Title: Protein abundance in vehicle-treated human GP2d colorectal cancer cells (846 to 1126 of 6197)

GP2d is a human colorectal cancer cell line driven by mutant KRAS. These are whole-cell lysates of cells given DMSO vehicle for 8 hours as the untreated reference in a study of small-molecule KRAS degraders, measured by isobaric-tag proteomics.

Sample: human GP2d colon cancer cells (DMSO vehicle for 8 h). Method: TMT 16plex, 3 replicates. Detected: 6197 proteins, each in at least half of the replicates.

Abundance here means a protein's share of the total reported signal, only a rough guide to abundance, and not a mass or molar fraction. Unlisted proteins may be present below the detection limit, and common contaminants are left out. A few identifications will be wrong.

846. Nucleolar protein 14 (NOP14)  0.029%
847. Annexin A7 (ANXA7)  0.029%
848. Pre-mRNA-processing factor 19 (PRPF19)  0.029%
849. Phosphatidylinositol-3-phosphatase SAC1 (SACM1L)  0.029%
850. Cell division cycle 5-like protein (CDC5L)  0.029%
851. DnaJ homolog subfamily C member 3 (DNAJC3)  0.029%
852. ATP-dependent 6-phosphofructokinase, muscle type (PFKM)  0.029%
853. HLA class I histocompatibility antigen, A alpha chain (HLA-A)  0.029%
854. Small ribosomal subunit protein uS15 (RPS13)  0.029%
855. AP-1 complex subunit mu-2 (AP1M2)  0.029%
856. HBS1-like protein (HBS1L)  0.029%
857. Catenin delta-1 (CTNND1)  0.029%
858. Acetyl-CoA acetyltransferase, cytosolic (ACAT2)  0.029%
859. Peptidyl-prolyl cis-trans isomerase FKBP5 (FKBP5)  0.029%
860. SWI/SNF-related matrix-associated actin-dependent regulator of chromatin subfamily A member 4 (SMARCA4)  0.029%
861. FMR1-interacting protein NUFIP2 (NUFIP2)  0.029%
862. Acidic leucine-rich nuclear phosphoprotein 32 family member B (ANP32B)  0.029%
863. Alkyldihydroxyacetonephosphate synthase, peroxisomal (AGPS)  0.029%
864. Cleavage and polyadenylation specificity factor subunit 5 (NUDT21)  0.029%
865. Acetyl-CoA acetyltransferase, mitochondrial (ACAT1)  0.029%
866. Peroxisomal acyl-coenzyme A oxidase 1 (ACOX1)  0.029%
867. PAT complex subunit CCDC47 (CCDC47)  0.029%
868. Constitutive coactivator of PPAR-gamma-like protein 1 (FAM120A)  0.029%
869. N-alpha-acetyltransferase 25, NatB auxiliary subunit (NAA25)  0.029%
870. DnaJ homolog subfamily C member 2 (DNAJC2)  0.029%
871. ATP-binding cassette sub-family D member 3 (ABCD3)  0.029%
872. Ribosome biogenesis protein BMS1 homolog (BMS1)  0.029%
873. Glutathione S-transferase omega-1 (GSTO1)  0.029%
874. Protein TFG (TFG)  0.029%
875. ERO1-like protein alpha (ERO1A)  0.029%
876. Protein-L-isoaspartate(D-aspartate) O-methyltransferase (PCMT1)  0.029%
877. RNA polymerase II-associated protein 3 (RPAP3)  0.029%
878. RNA polymerase-associated protein CTR9 homolog (CTR9)  0.028%
879. 14-3-3 protein beta/alpha (YWHAB)  0.028%
880. E3 ubiquitin-protein ligase BRE1B (RNF40)  0.028%
881. Xaa-Pro dipeptidase (PEPD)  0.028%
882. Large ribosomal subunit protein eL21 (RPL21)  0.028%
883. Annexin A11 (ANXA11)  0.028%
884. Dual specificity mitogen-activated protein kinase kinase 2 (MAP2K2)  0.028%
885. Intermembrane lipid transfer protein VPS13C (VPS13C)  0.028%
886. Eukaryotic translation initiation factor 5 (EIF5)  0.028%
887. DAZ-associated protein 1 (DAZAP1)  0.028%
888. Shootin-1 (SHTN1)  0.028%
889. Phospholipase A-2-activating protein (PLAA)  0.028%
890. Plasma membrane calcium-transporting ATPase 1 (ATP2B1)  0.028%
891. Very long-chain specific acyl-CoA dehydrogenase, mitochondrial (ACADVL)  0.028%
892. Nucleolar transcription factor 1 (UBTF)  0.028%
893. Galectin-3-binding protein (LGALS3BP)  0.028%
894. Transmembrane emp24 domain-containing protein 2 (TMED2)  0.028%
895. Na(+)/H(+) exchange regulatory cofactor NHE-RF1 (NHERF1)  0.028%
896. rRNA 2'-O-methyltransferase fibrillarin (FBL)  0.028%
897. U1 small nuclear ribonucleoprotein A (SNRPA)  0.028%
898. Protein PAT1 homolog 1 (PATL1)  0.028%
899. Transforming protein RhoA (RHOA)  0.028%
900. Ornithine aminotransferase, mitochondrial (OAT)  0.028%
901. 26S proteasome non-ATPase regulatory subunit 7 (PSMD7)  0.028%
902. Inosine-5'-monophosphate dehydrogenase 1 (IMPDH1)  0.028%
903. Superoxide dismutase [Cu-Zn] (SOD1)  0.028%
904. MKI67 FHA domain-interacting nucleolar phosphoprotein (NIFK)  0.028%
905. Sterol-4-alpha-carboxylate 3-dehydrogenase, decarboxylating (NSDHL)  0.028%
906. Gamma-glutamyl hydrolase (GGH)  0.028%
907. ATP-dependent RNA helicase DHX29 (DHX29)  0.028%
908. Pseudouridylate synthase 7 homolog (PUS7)  0.028%
909. Ribosome quality control complex subunit NEMF (NEMF)  0.028%
910. GRB10-interacting GYF protein 2 (GIGYF2)  0.028%
911. CAAX prenyl protease 1 homolog (ZMPSTE24)  0.028%
912. Tropomyosin alpha-1 chain (TPM1)  0.028%
913. Atlastin-3 (ATL3)  0.028%
914. 5'-nucleotidase domain-containing protein 1 (NT5DC1)  0.027%
915. Protein ELYS (AHCTF1)  0.027%
916. 2,4-dienoyl-CoA reductase [(3E)-enoyl-CoA-producing], mitochondrial (DECR1)  0.027%
917. Tight junction protein 1 (TJP1)  0.027%
918. Proteasome activator complex subunit 3 (PSME3)  0.027%
919. Prefoldin subunit 3 (VBP1)  0.027%
920. Thimet oligopeptidase (THOP1)  0.027%
921. Eukaryotic translation initiation factor 3 subunit M (EIF3M)  0.027%
922. ELAV-like protein 1 (ELAVL1)  0.027%
923. Nucleolar complex protein 3 homolog (NOC3L)  0.027%
924. Exosome complex component 10 (EXOSC10)  0.027%
925. Zinc finger CCCH-type antiviral protein 1 (ZC3HAV1)  0.027%
926. Adipocyte plasma membrane-associated protein (APMAP)  0.027%
927. Nuclear cap-binding protein subunit 1 (NCBP1)  0.027%
928. Proteasome subunit beta type-2 (PSMB2)  0.027%
929. Actin-like protein 6A (ACTL6A)  0.027%
930. Nuclear pore complex protein Nup160 (NUP160)  0.027%
931. CD44 antigen (CD44)  0.027%
932. Thymosin beta-10 (TMSB10)  0.027%
933. Calpain-2 catalytic subunit (CAPN2)  0.027%
934. Thiosulfate sulfurtransferase (TST)  0.027%
935. Omega-amidase NIT2 (NIT2)  0.027%
936. DNA ligase 1 (LIG1)  0.027%
937. RNA-binding protein 47 (RBM47)  0.027%
938. NADH-cytochrome b5 reductase 3 (CYB5R3)  0.027%
939. Large proline-rich protein BAG6 (BAG6)  0.027%
940. Splicing factor 3A subunit 3 (SF3A3)  0.027%
941. Sorting nexin-5 (SNX5)  0.027%
942. U1 small nuclear ribonucleoprotein 70 kDa (SNRNP70)  0.027%
943. Nucleosome assembly protein 1-like 4 (NAP1L4)  0.027%
944. Protein mago nashi homolog 2 (MAGOHB/MAGOH)  0.027%
945. PDZ and LIM domain protein 5 (PDLIM5)  0.027%
946. V-type proton ATPase subunit B, brain isoform (ATP6V1B2)  0.027%
947. Transcription elongation regulator 1 (TCERG1)  0.027%
948. Single-stranded DNA-binding protein, mitochondrial (SSBP1)  0.027%
949. Rho GTPase-activating protein 35 (ARHGAP35)  0.027%
950. CAP-Gly domain-containing linker protein 1 (CLIP1)  0.026%
951. pre-rRNA 2'-O-ribose RNA methyltransferase FTSJ3 (FTSJ3)  0.026%
952. TATA-binding protein-associated factor 2N (TAF15)  0.026%
953. Cystatin-B (CSTB)  0.026%
954. SEC23-interacting protein (SEC23IP)  0.026%
955. BRCA2 and CDKN1A-interacting protein (BCCIP)  0.026%
956. Glutaminase kidney isoform, mitochondrial (GLS)  0.026%
957. Dihydrolipoyllysine-residue succinyltransferase component of 2-oxoglutarate dehydrogenase complex, mitochondrial (DLST)  0.026%
958. Serine/arginine-rich splicing factor 4 (SRSF4)  0.026%
959. Cell surface A33 antigen (GPA33)  0.026%
960. ATP synthase peripheral stalk subunit OSCP, mitochondrial (ATP5PO)  0.026%
961. Serine/threonine-protein phosphatase 2A catalytic subunit alpha isoform (PPP2CA)  0.026%
962. (E3-independent) E2 ubiquitin-conjugating enzyme (UBE2O)  0.026%
963. FAST kinase domain-containing protein 4 (TBRG4)  0.026%
964. Isocitrate dehydrogenase [NAD] subunit alpha, mitochondrial (IDH3A)  0.026%
965. Signal transducer and activator of transcription 1-alpha/beta (STAT1)  0.026%
966. Procollagen galactosyltransferase 1 (COLGALT1)  0.026%
967. Beta-hexosaminidase subunit beta (HEXB)  0.026%
968. Delta(14)-sterol reductase LBR (LBR)  0.026%
969. Neurolysin, mitochondrial (NLN)  0.026%
970. Vesicular integral-membrane protein VIP36 (LMAN2)  0.026%
971. Pre-mRNA-processing factor 6 (PRPF6)  0.026%
972. Mitochondrial-processing peptidase subunit alpha (PMPCA)  0.026%
973. Tubulin alpha-1C chain (TUBA1C)  0.026%
974. Hepatoma-derived growth factor-related protein 2 (HDGFL2)  0.026%
975. Procollagen-lysine,2-oxoglutarate 5-dioxygenase 1 (PLOD1)  0.026%
976. Large ribosomal subunit protein uL2 (RPL8)  0.026%
977. Membrane-associated progesterone receptor component 1 (PGRMC1)  0.026%
978. WD repeat-containing protein 3 (WDR3)  0.026%
979. Casein kinase I isoform alpha (CSNK1A1)  0.026%
980. Reticulocalbin-2 (RCN2)  0.026%
981. Alpha-centractin (ACTR1A)  0.026%
982. E3 ubiquitin-protein ligase TRIP12 (TRIP12)  0.026%
983. Parafibromin (CDC73)  0.026%
984. Heterogeneous nuclear ribonucleoprotein U-like protein 1 (HNRNPUL1)  0.026%
985. Ras GTPase-activating protein-binding protein 2 (G3BP2)  0.026%
986. Fermitin family homolog 1 (FERMT1)  0.026%
987. Ras-related protein Ral-B (RALB)  0.026%
988. Gelsolin (GSN)  0.026%
989. Large ribosomal subunit protein uL29 (RPL35)  0.026%
990. Proteasome subunit beta type-3 (PSMB3)  0.026%
991. Deoxynucleotidyltransferase terminal-interacting protein 2 (DNTTIP2)  0.026%
992. Zinc phosphodiesterase ELAC protein 2 (ELAC2)  0.026%
993. Mesencephalic astrocyte-derived neurotrophic factor (MANF)  0.026%
994. Alpha-2-macroglobulin receptor-associated protein (LRPAP1)  0.026%
995. CCAAT/enhancer-binding protein zeta (CEBPZ)  0.025%
996. Transcription elongation factor A protein 1 (TCEA1)  0.025%
997. Ribonucleoside-diphosphate reductase subunit M2 (RRM2)  0.025%
998. Ribose-phosphate pyrophosphokinase 2 (PRPS2)  0.025%
999. Guanine nucleotide-binding protein G(I)/G(S)/G(T) subunit beta-2 (GNB2)  0.025%
1000. Pumilio homolog 3 (PUM3)  0.025%
1001. Alpha-soluble NSF attachment protein (NAPA)  0.025%
1002. Casein kinase II subunit alpha (CSNK2A1/CSNK2A3)  0.025%
1003. Protein PRRC2A (PRRC2A)  0.025%
1004. WASH complex subunit 2A (WASHC2A)  0.025%
1005. Protein arginine N-methyltransferase 5 (PRMT5)  0.025%
1006. Serpin H1 (SERPINH1)  0.025%
1007. 26S proteasome non-ATPase regulatory subunit 8 (PSMD8)  0.025%
1008. Epithelial splicing regulatory protein 1 (ESRP1)  0.025%
1009. Protein phosphatase methylesterase 1 (PPME1)  0.025%
1010. Kinesin-like protein KIF11 (KIF11)  0.025%
1011. Talin-2 (TLN2)  0.025%
1012. Protein FMC1 homolog (FMC1/LUC7L2)  0.025%
1013. Eukaryotic translation initiation factor 1 (EIF1)  0.025%
1014. S-adenosylhomocysteine hydrolase-like protein 1 (AHCYL1)  0.025%
1015. DNA repair nuclease/redox regulator APEX1 (APEX1)  0.025%
1016. Small ribosomal subunit protein eS24 (RPS24)  0.025%
1017. Large ribosomal subunit protein eL19 (RPL19)  0.025%
1018. Translocation protein SEC63 homolog (SEC63)  0.025%
1019. Destrin (DSTN)  0.025%
1020. Nucleobindin-1 (NUCB1)  0.025%
1021. Isocitrate dehydrogenase [NAD] subunit beta, mitochondrial (IDH3B)  0.025%
1022. Aldo-keto reductase family 1 member A1 (AKR1A1)  0.025%
1023. Spermatid perinuclear RNA-binding protein (STRBP)  0.025%
1024. Stomatin-like protein 2, mitochondrial (STOML2)  0.025%
1025. Transcription factor A, mitochondrial (TFAM)  0.025%
1026. Ubiquitin-like modifier-activating enzyme 5 (UBA5)  0.025%
1027. Nardilysin (NRDC)  0.025%
1028. Large ribosomal subunit protein uL11 (RPL12)  0.025%
1029. Transmembrane emp24 domain-containing protein 10 (TMED10)  0.025%
1030. Vacuolar protein sorting-associated protein 4B (VPS4B)  0.025%
1031. Paraspeckle component 1 (PSPC1)  0.025%
1032. Large ribosomal subunit protein eL32 (RPL32)  0.025%
1033. Isovaleryl-CoA dehydrogenase, mitochondrial (IVD)  0.024%
1034. Methionine aminopeptidase 2 (METAP2)  0.024%
1035. Proteasome subunit alpha type-2 (PSMA2)  0.024%
1036. Serine/arginine-rich splicing factor 6 (SRSF6)  0.024%
1037. Transport and Golgi organization protein 1 homolog (MIA3)  0.024%
1038. Kinesin light chain 2 (KLC2)  0.024%
1039. Ribonuclease inhibitor (RNH1)  0.024%
1040. Spermine synthase (SMS)  0.024%
1041. Importin subunit alpha-4 (KPNA3)  0.024%
1042. Signal recognition particle receptor subunit beta (SRPRB)  0.024%
1043. Cysteine--tRNA ligase, cytoplasmic (CARS1)  0.024%
1044. Phosphoribosylformylglycinamidine synthase (PFAS)  0.024%
1045. Unconventional myosin-Vb (MYO5B)  0.024%
1046. Ribosome biogenesis protein BOP1 (BOP1)  0.024%
1047. RNA transcription, translation and transport factor protein (RTRAF)  0.024%
1048. Signal recognition particle subunit SRP54 (SRP54)  0.024%
1049. Transmembrane emp24 domain-containing protein 9 (TMED9)  0.024%
1050. Ataxin-2 (ATXN2)  0.024%
1051. Aminoacyl tRNA synthase complex-interacting multifunctional protein 1 (AIMP1)  0.024%
1052. KIF-binding protein (KIFBP)  0.024%
1053. Transformer-2 protein homolog beta (TRA2B)  0.024%
1054. Protein transport protein Sec31A (SEC31A)  0.024%
1055. Eukaryotic translation initiation factor 3 subunit F (EIF3F)  0.024%
1056. LLGL scribble cell polarity complex component 2 (LLGL2)  0.024%
1057. Sphingosine-1-phosphate lyase 1 (SGPL1)  0.024%
1058. DNA-binding protein SATB2 (SATB2)  0.024%
1059. Inverted formin-2 (INF2)  0.024%
1060. Ribosome biogenesis regulatory protein homolog (RRS1)  0.024%
1061. EF-hand domain-containing protein D2 (EFHD2)  0.024%
1062. Death-inducer obliterator 1 (DIDO1)  0.024%
1063. Nuclear pore complex protein Nup107 (NUP107)  0.024%
1064. Large ribosomal subunit protein eL31 (RPL31)  0.024%
1065. Coiled-coil and C2 domain-containing protein 1A (CC2D1A)  0.024%
1066. GTPase-activating protein and VPS9 domain-containing protein 1 (GAPVD1)  0.024%
1067. Protein O-GlcNAcase (OGA)  0.024%
1068. Ankyrin-3 (ANK3)  0.024%
1069. Tumor protein D54 (TPD52L2)  0.024%
1070. Cyclin-dependent kinase 11B (CDK11B/CDK11A)  0.024%
1071. Tyrosine-protein phosphatase non-receptor type 23 (PTPN23)  0.024%
1072. BAG family molecular chaperone regulator 2 (BAG2)  0.024%
1073. Ras-related protein Rap-1b (RAP1B/RAP1BL)  0.024%
1074. Ubiquitin-conjugating enzyme E2 L3 (UBE2L3)  0.024%
1075. Proteasome subunit beta type-5 (PSMB5)  0.024%
1076. PH-interacting protein (PHIP)  0.024%
1077. Serine/threonine-protein kinase VRK1 (VRK1)  0.024%
1078. 6-phosphogluconolactonase (PGLS)  0.024%
1079. N-terminal kinase-like protein (SCYL1)  0.024%
1080. Carboxypeptidase D (CPD)  0.023%
1081. UMP-CMP kinase (CMPK1)  0.023%
1082. Protein PBDC1 (PBDC1)  0.023%
1083. Electrogenic aspartate/glutamate antiporter SLC25A13, mitochondrial (SLC25A13)  0.023%
1084. U2 snRNP-associated SURP motif-containing protein (U2SURP)  0.023%
1085. Protein FAM83H (FAM83H)  0.023%
1086. Rho GTPase-activating protein 1 (ARHGAP1)  0.023%
1087. Glutathione S-transferase kappa 1 (GSTK1)  0.023%
1088. Proteasome subunit beta type-1 (PSMB1)  0.023%
1089. Thymidylate kinase (DTYMK)  0.023%
1090. Pre-mRNA-processing factor 17 (CDC40)  0.023%
1091. RNA-binding protein 39 (RBM39)  0.023%
1092. Zinc finger RNA-binding protein (ZFR)  0.023%
1093. U3 small nucleolar ribonucleoprotein protein MPP10 (MPHOSPH10)  0.023%
1094. Prostaglandin E synthase 2 (PTGES2)  0.023%
1095. Aspartyl/asparaginyl beta-hydroxylase (ASPH)  0.023%
1096. Cytochrome b-c1 complex subunit 7 (UQCRB)  0.023%
1097. ATP-dependent RNA helicase DHX30 (DHX30)  0.023%
1098. Ankyrin repeat and KH domain-containing protein 1 (ANKHD1)  0.023%
1099. Ataxin-10 (ATXN10)  0.023%
1100. Actin-related protein 2/3 complex subunit 3 (ARPC3)  0.023%
1101. Isopentenyl-diphosphate Delta-isomerase 1 (IDI1)  0.023%
1102. RNA-binding protein 15 (RBM15)  0.023%
1103. RNA-binding protein 12 (RBM12)  0.023%
1104. Translin (TSN)  0.023%
1105. RNA helicase aquarius (AQR)  0.023%
1106. Elongation factor Ts, mitochondrial (TSFM)  0.023%
1107. Sorting and assembly machinery component 50 homolog (SAMM50)  0.023%
1108. Peroxiredoxin-4 (PRDX4)  0.023%
1109. ER membrane protein complex subunit 1 (EMC1)  0.023%
1110. Quinone oxidoreductase (CRYZ)  0.023%
1111. EH domain-containing protein 1 (EHD1)  0.023%
1112. Reticulon-4 (RTN4)  0.023%
1113. E3 ubiquitin-protein ligase UBR5 (UBR5)  0.023%
1114. Serine/threonine-protein phosphatase 5 (PPP5C)  0.023%
1115. Splicing factor 1 (SF1)  0.023%
1116. Splicing factor U2AF 35 kDa subunit (U2AF1)  0.023%
1117. SAFB-like transcription modulator (SLTM)  0.023%
1118. Exportin-7 (XPO7)  0.023%
1119. DnaJ homolog subfamily C member 9 (DNAJC9)  0.023%
1120. Glutamate--cysteine ligase catalytic subunit (GCLC)  0.023%
1121. A-kinase anchor protein 9 (AKAP9)  0.023%
1122. Rab11 family-interacting protein 1 (RAB11FIP1)  0.023%
1123. Programmed cell death protein 5 (PDCD5)  0.023%
1124. Small COPII coat GTPase SAR1A (SAR1A)  0.023%
1125. Tryptophan--tRNA ligase, cytoplasmic (WARS1)  0.023%
1126. tRNA methyltransferase 10 homolog C (TRMT10C)  0.023%